# Alpha-albumin (EGK_15801) in Macaca mulatta

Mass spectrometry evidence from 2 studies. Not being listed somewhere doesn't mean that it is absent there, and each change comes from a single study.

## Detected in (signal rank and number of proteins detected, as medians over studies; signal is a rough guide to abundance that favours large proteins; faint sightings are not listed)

- aqueous humor | #51 of 170 (1 study)

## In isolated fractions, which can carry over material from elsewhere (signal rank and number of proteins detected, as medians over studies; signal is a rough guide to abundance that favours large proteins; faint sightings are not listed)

- blood plasma, depleted of abundant proteins | #33 of 300 (1 study)

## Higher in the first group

- rejection ongoing vs surviving non-rejected graft — aqueous humor of rhesus macaques with porcine corneal xenografts — 3.2× (n=5)
- graft rejection vs surviving non-rejected graft — aqueous humor of rhesus macaques with porcine corneal xenografts — 2.9× (n=5)